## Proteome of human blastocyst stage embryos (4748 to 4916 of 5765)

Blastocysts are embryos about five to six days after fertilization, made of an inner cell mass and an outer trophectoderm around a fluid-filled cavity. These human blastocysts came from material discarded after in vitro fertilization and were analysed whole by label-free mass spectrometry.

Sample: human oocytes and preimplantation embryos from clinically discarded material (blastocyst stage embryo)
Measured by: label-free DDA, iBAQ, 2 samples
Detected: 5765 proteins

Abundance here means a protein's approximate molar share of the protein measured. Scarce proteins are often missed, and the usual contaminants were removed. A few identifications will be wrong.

| Rank | Gene name | Protein | Abundance (ppm) | Seen in |
| --- | --- | --- | --- | --- |
| 4748 | WDR48 | WD repeat-containing protein 48 | 1.6 | 2/2 |
| 4749 | DCAF15 | DDB1- and CUL4-associated factor 15 | 1.6 | 1/2 |
| 4750 | MTG2 | Mitochondrial ribosome-associated GTPase 2 | 1.6 | 1/2 |
| 4751 | WDFY3 | WD repeat and FYVE domain-containing protein 3 | 1.6 | 2/2 |
| 4752 | HINFP | Histone H4 transcription factor | 1.6 | 1/2 |
| 4753 | CPS1 | Carbamoyl-phosphate synthase [ammonia], mitochondrial | 1.6 | 2/2 |
| 4754 | UBN2 | Ubinuclein-2 | 1.6 | 1/2 |
| 4755 | DDX10 | Probable ATP-dependent RNA helicase DDX10 | 1.6 | 1/2 |
| 4756 | CCDC177 | Coiled-coil domain-containing protein 177 | 1.6 | 1/2 |
| 4757 | ACBD3 | Golgi resident protein GCP60 | 1.6 | 1/2 |
| 4758 | STK38L | Serine/threonine-protein kinase 38-like | 1.6 | 1/2 |
| 4759 | PRPF6 | Pre-mRNA-processing factor 6 | 1.6 | 2/2 |
| 4760 | RIPOR1 | Rho family-interacting cell polarization regulator 1 | 1.6 | 2/2 |
| 4761 | CENPE | Centromere-associated protein E | 1.6 | 2/2 |
| 4762 | BAG5 | BAG family molecular chaperone regulator 5 | 1.6 | 1/2 |
| 4763 | GHDC | GH3 domain-containing protein | 1.6 | 1/2 |
| 4764 | WHR1 | Winged helix repair factor 1 | 1.6 | 1/2 |
| 4765 | CECR2 | Chromatin remodeling regulator CECR2 | 1.6 | 2/2 |
| 4766 | PCF11 | Pre-mRNA cleavage complex 2 protein Pcf11 | 1.6 | 2/2 |
| 4767 | SFMBT1 | Scm-like with four MBT domains protein 1 | 1.6 | 1/2 |
| 4768 | HAUS1 | HAUS augmin-like complex subunit 1 | 1.5 | 1/2 |
| 4769 | MYCBP2 | E3 ubiquitin-protein ligase MYCBP2 | 1.5 | 2/2 |
| 4770 | CEP135 | Centrosomal protein of 135 kDa | 1.5 | 2/2 |
| 4771 | BRAT1 | Integrator complex assembly factor BRAT1 | 1.5 | 2/2 |
| 4772 | CARNMT1 | Carnosine N-methyltransferase | 1.5 | 1/2 |
| 4773 | ARHGEF1 | Rho guanine nucleotide exchange factor 1 | 1.5 | 2/2 |
| 4774 | PEX16 | Peroxisomal membrane protein PEX16 | 1.5 | 1/2 |
| 4775 | MANEA | Glycoprotein endo-alpha-1,2-mannosidase | 1.5 | 2/2 |
| 4776 | ECT2 | Protein ECT2 | 1.5 | 1/2 |
| 4777 | KIF22 | Kinesin-like protein KIF22 | 1.5 | 2/2 |
| 4778 | MPP2 | MAGUK p55 subfamily member 2 | 1.5 | 1/2 |
| 4779 | DCAF12 | DDB1- and CUL4-associated factor 12 | 1.5 | 1/2 |
| 4780 | ASTE1 | Single-strand DNA endonuclease ASTE1 | 1.5 | 1/2 |
| 4781 | TES | Testin | 1.5 | 2/2 |
| 4782 | ACAP2 | Arf-GAP with coiled-coil, ANK repeat and PH domain-containing protein 2 | 1.5 | 1/2 |
| 4783 | MRPS15 | Small ribosomal subunit protein uS15m | 1.5 | 1/2 |
| 4784 | TRAPPC14 | Trafficking protein particle complex subunit 14 | 1.5 | 1/2 |
| 4785 | MGAT1 | Alpha-1,3-mannosyl-glycoprotein 2-beta-N-acetylglucosaminyltransferase | 1.5 | 1/2 |
| 4786 | PBRM1 | Protein polybromo-1 | 1.5 | 2/2 |
| 4787 | KIF7 | Kinesin-like protein KIF7 | 1.5 | 2/2 |
| 4788 | LLGL2 | LLGL scribble cell polarity complex component 2 | 1.5 | 1/2 |
| 4789 | PHF13 | PHD finger protein 13 | 1.5 | 1/2 |
| 4790 | SEC24B | Protein transport protein Sec24B | 1.5 | 1/2 |
| 4791 | PTX3 | Pentraxin-related protein PTX3 | 1.5 | 1/2 |
| 4792 | SYDE1 | Rho GTPase-activating protein SYDE1 | 1.5 | 1/2 |
| 4793 | ABTB3 | Ankyrin repeat- and BTB/POZ domain-containing protein 3 | 1.5 | 2/2 |
| 4794 | CACNA2D1 | Voltage-dependent calcium channel subunit alpha-2/delta-1 | 1.5 | 2/2 |
| 4795 | CLK3 | Dual specificity protein kinase CLK3 | 1.5 | 2/2 |
| 4796 | CTU1 | Cytoplasmic tRNA 2-thiolation protein 1 | 1.5 | 1/2 |
| 4797 | DISP1 | Protein dispatched homolog 1 | 1.5 | 1/2 |
| 4798 | CNP | 2',3'-cyclic-nucleotide 3'-phosphodiesterase | 1.5 | 1/2 |
| 4799 | B3GNTL1 | Queuosine-tRNA galactosyltransferase | 1.5 | 1/2 |
| 4800 | AP3B2 | AP-3 complex subunit beta-2 | 1.5 | 2/2 |
| 4801 | EIF2B5 | Translation initiation factor eIF2B subunit epsilon | 1.5 | 1/2 |
| 4802 | PTPN12 | Tyrosine-protein phosphatase non-receptor type 12 | 1.5 | 1/2 |
| 4803 | DOCK11 | Dedicator of cytokinesis protein 11 | 1.5 | 2/2 |
| 4804 | TIMELESS | Protein timeless homolog | 1.5 | 2/2 |
| 4805 | SNAPC4 | snRNA-activating protein complex subunit 4 | 1.5 | 2/2 |
| 4806 | RIOX1 | Ribosomal oxygenase 1 | 1.5 | 1/2 |
| 4807 | ENTPD6 | Ectonucleoside triphosphate diphosphohydrolase 6 | 1.5 | 1/2 |
| 4808 | ARFGAP2 | ADP-ribosylation factor GTPase-activating protein 2 | 1.5 | 1/2 |
| 4809 | USP36 | Ubiquitin carboxyl-terminal hydrolase 36 | 1.5 | 1/2 |
| 4810 | CDK13 | Cyclin-dependent kinase 13 | 1.5 | 1/2 |
| 4811 | GATM | Glycine amidinotransferase, mitochondrial | 1.5 | 1/2 |
| 4812 | PDS5B | Sister chromatid cohesion protein PDS5 homolog B | 1.5 | 1/2 |
| 4813 | CGAS | Cyclic GMP-AMP synthase | 1.5 | 1/2 |
| 4814 | SLC9A1 | Sodium/hydrogen exchanger 1 | 1.5 | 1/2 |
| 4815 | MAP3K7 | Mitogen-activated protein kinase kinase kinase 7 | 1.5 | 1/2 |
| 4816 | STK39 | STE20/SPS1-related proline-alanine-rich protein kinase | 1.5 | 2/2 |
| 4817 | POGLUT2 | Protein O-glucosyltransferase 2 | 1.5 | 2/2 |
| 4818 | ALX1 | ALX homeobox protein 1 | 1.5 | 1/2 |
| 4819 | WASF1 | Actin-binding protein WASF1 | 1.5 | 1/2 |
| 4820 | LZTS2 | Leucine zipper putative tumor suppressor 2 | 1.5 | 1/2 |
| 4821 | GIT2 | ARF GTPase-activating protein GIT2 | 1.5 | 1/2 |
| 4822 | KCMF1 | E3 ubiquitin-protein ligase KCMF1 | 1.5 | 1/2 |
| 4823 | CGRRF1 | Cell growth regulator with RING finger domain protein 1 | 1.5 | 1/2 |
| 4824 | RASGRF2 | Ras-specific guanine nucleotide-releasing factor 2 | 1.5 | 2/2 |
| 4825 | ACOT11 | Acyl-coenzyme A thioesterase 11 | 1.5 | 1/2 |
| 4826 | NFATC4 | Nuclear factor of activated T-cells, cytoplasmic 4 | 1.5 | 1/2 |
| 4827 | GPR143 | G-protein coupled receptor 143 | 1.5 | 1/2 |
| 4828 | ZNF687 | Zinc finger protein 687 | 1.4 | 2/2 |
| 4829 | ANAPC2 | Anaphase-promoting complex subunit 2 | 1.4 | 2/2 |
| 4830 | MPP1 | 55 kDa erythrocyte membrane protein | 1.4 | 1/2 |
| 4831 | ARMC8 | Armadillo repeat-containing protein 8 | 1.4 | 1/2 |
| 4832 | CELSR3 | Cadherin EGF LAG seven-pass G-type receptor 3 | 1.4 | 2/2 |
| 4833 | MAGED2 | Melanoma-associated antigen D2 | 1.4 | 2/2 |
| 4834 | ALG1 | Chitobiosyldiphosphodolichol beta-mannosyltransferase | 1.4 | 1/2 |
| 4835 | BBS7 | BBSome complex member BBS7 | 1.4 | 1/2 |
| 4836 | FZD3 | Frizzled-3 | 1.4 | 1/2 |
| 4837 | PTTG1/PTTG2/PTTG3P | Securin | 1.4 | 1/2 |
| 4838 | GSTA2/GSTA1/GSTA3 | Glutathione S-transferase A2 | 1.4 | 1/2 |
| 4839 | ZMYM6 | Zinc finger MYM-type protein 6 | 1.4 | 2/2 |
| 4840 | SREBF2 | Sterol regulatory element-binding protein 2 | 1.4 | 2/2 |
| 4841 | GGT7 | Glutathione hydrolase 7 | 1.4 | 1/2 |
| 4842 | BIRC3 | Baculoviral IAP repeat-containing protein 3 | 1.4 | 1/2 |
| 4843 | TP53RK | EKC/KEOPS complex subunit TP53RK | 1.4 | 1/2 |
| 4844 | P3H3 | Prolyl 3-hydroxylase 3 | 1.4 | 1/2 |
| 4845 | PKP2 | Plakophilin-2 | 1.4 | 2/2 |
| 4846 | PPFIA3 | Liprin-alpha-3 | 1.4 | 2/2 |
| 4847 | RNASET2 | Ribonuclease T2 | 1.4 | 1/2 |
| 4848 | CDIN1 | CDAN1-interacting nuclease 1 | 1.4 | 1/2 |
| 4849 | CDIPT | CDP-diacylglycerol--inositol 3-phosphatidyltransferase | 1.4 | 1/2 |
| 4850 | HNRNPLL | Heterogeneous nuclear ribonucleoprotein L-like | 1.4 | 1/2 |
| 4851 | GAA | Lysosomal alpha-glucosidase | 1.4 | 2/2 |
| 4852 | NISCH | Nischarin | 1.4 | 2/2 |
| 4853 | TENM3 | Teneurin-3 | 1.4 | 2/2 |
| 4854 | DCAF1 | DDB1- and CUL4-associated factor 1 | 1.4 | 2/2 |
| 4855 | CDC42BPB | Serine/threonine-protein kinase MRCK beta | 1.4 | 2/2 |
| 4856 | PAPSS1 | Bifunctional 3'-phosphoadenosine 5'-phosphosulfate synthase 1 | 1.4 | 2/2 |
| 4857 | AKAP8 | A-kinase anchor protein 8 | 1.4 | 2/2 |
| 4858 | ZC3H18 | Zinc finger CCCH domain-containing protein 18 | 1.4 | 2/2 |
| 4859 | PPP1R21 | Protein phosphatase 1 regulatory subunit 21 | 1.4 | 2/2 |
| 4860 | ERBIN | Erbin | 1.4 | 1/2 |
| 4861 | SLFN5 | Schlafen family member 5 | 1.4 | 1/2 |
| 4862 | MAD1L1 | Mitotic spindle assembly checkpoint protein MAD1 | 1.4 | 2/2 |
| 4863 | SUZ12 | Polycomb protein SUZ12 | 1.4 | 1/2 |
| 4864 | P3H2 | Prolyl 3-hydroxylase 2 | 1.4 | 2/2 |
| 4865 | HEBP2 | Heme-binding protein 2 | 1.4 | 1/2 |
| 4866 | MAPRE2 | Microtubule-associated protein RP/EB family member 2 | 1.4 | 1/2 |
| 4867 | HERPUD1 | Homocysteine-responsive endoplasmic reticulum-resident ubiquitin-like domain member 1 protein | 1.4 | 1/2 |
| 4868 | ZBTB9 | Zinc finger and BTB domain-containing protein 9 | 1.4 | 1/2 |
| 4869 | NAA30 | N-alpha-acetyltransferase 30 | 1.4 | 1/2 |
| 4870 | MTERF4 | Transcription termination factor 4, mitochondrial | 1.4 | 1/2 |
| 4871 | KAZN | Kazrin | 1.4 | 1/2 |
| 4872 | TRIM45 | E3 ubiquitin-protein ligase TRIM45 | 1.4 | 2/2 |
| 4873 | HIRA | Protein HIRA | 1.4 | 1/2 |
| 4874 | OGT | UDP-N-acetylglucosamine--peptide N-acetylglucosaminyltransferase 110 kDa subunit | 1.4 | 2/2 |
| 4875 | ZNF7 | Zinc finger protein 7 | 1.4 | 2/2 |
| 4876 | TRIM26 | Tripartite motif-containing protein 26 | 1.4 | 1/2 |
| 4877 | UTP6 | U3 small nucleolar RNA-associated protein 6 homolog | 1.4 | 1/2 |
| 4878 | RAB3B | Ras-related protein Rab-3B | 1.4 | 1/2 |
| 4879 | ERCC6L | DNA excision repair protein ERCC-6-like | 1.4 | 2/2 |
| 4880 | STAU2 | Double-stranded RNA-binding protein Staufen homolog 2 | 1.4 | 1/2 |
| 4881 | JOSD1 | Josephin-1 | 1.4 | 1/2 |
| 4882 | CRYBG3 | Very large A-kinase anchor protein | 1.4 | 2/2 |
| 4883 | ANAPC7 | Anaphase-promoting complex subunit 7 | 1.4 | 2/2 |
| 4884 | MAML2 | Mastermind-like protein 2 | 1.4 | 1/2 |
| 4885 | KMT2C | Histone-lysine N-methyltransferase 2C | 1.4 | 2/2 |
| 4886 | SGMS1 | Phosphatidylcholine:ceramide cholinephosphotransferase 1 | 1.4 | 1/2 |
| 4887 | HDAC7 | Histone deacetylase 7 | 1.4 | 1/2 |
| 4888 | RFLNA | Refilin-A | 1.4 | 1/2 |
| 4889 | NUBP2 | Cytosolic Fe-S cluster assembly factor NUBP2 | 1.4 | 1/2 |
| 4890 | SGPP1 | Sphingosine-1-phosphate phosphatase 1 | 1.4 | 1/2 |
| 4891 | ZNF845 | Zinc finger protein 845 | 1.4 | 2/2 |
| 4892 | SPTY2D1 | Protein SPT2 homolog | 1.4 | 2/2 |
| 4893 | TGS1 | Trimethylguanosine synthase | 1.4 | 2/2 |
| 4894 | TRIM36 | E3 ubiquitin-protein ligase TRIM36 | 1.4 | 2/2 |
| 4895 | SLC12A9 | Solute carrier family 12 member 9 | 1.4 | 2/2 |
| 4896 | TOPBP1 | DNA topoisomerase 2-binding protein 1 | 1.4 | 1/2 |
| 4897 | SDK1 | Protein sidekick-1 | 1.4 | 2/2 |
| 4898 | SPINT2 | Kunitz-type protease inhibitor 2 | 1.4 | 1/2 |
| 4899 | MRPL30 | Large ribosomal subunit protein uL30m | 1.4 | 1/2 |
| 4900 | GPKOW | G-patch domain and KOW motifs-containing protein | 1.3 | 1/2 |
| 4901 | LPIN3 | Phosphatidate phosphatase LPIN3 | 1.3 | 1/2 |
| 4902 | NKAP | NF-kappa-B-activating protein | 1.3 | 1/2 |
| 4903 | PDE3A | cGMP-inhibited 3',5'-cyclic phosphodiesterase 3A | 1.3 | 1/2 |
| 4904 | GZF1 | GDNF-inducible zinc finger protein 1 | 1.3 | 2/2 |
| 4905 | SLC30A6 | Zinc transporter 6 | 1.3 | 1/2 |
| 4906 | AGPAT3 | 1-acyl-sn-glycerol-3-phosphate acyltransferase gamma | 1.3 | 1/2 |
| 4907 | TMEM192 | Transmembrane protein 192 | 1.3 | 1/2 |
| 4908 | PLD5 | Inactive phospholipase D5 | 1.3 | 1/2 |
| 4909 | RIMS4 | Regulating synaptic membrane exocytosis protein 4 | 1.3 | 1/2 |
| 4910 | PIK3CD | Phosphatidylinositol 4,5-bisphosphate 3-kinase catalytic subunit delta isoform | 1.3 | 1/2 |
| 4911 | ACY1 | Aminoacylase-1 | 1.3 | 2/2 |
| 4912 | ASCC1 | Activating signal cointegrator 1 complex subunit 1 | 1.3 | 1/2 |
| 4913 | SLC41A3 | Solute carrier family 41 member 3 | 1.3 | 1/2 |
| 4914 | WDR81 | WD repeat-containing protein 81 | 1.3 | 2/2 |
| 4915 | SCAF8 | SR-related and CTD-associated factor 8 | 1.3 | 1/2 |
| 4916 | GNAS | Guanine nucleotide-binding protein G(s) subunit alpha isoforms XLas | 1.3 | 1/2 |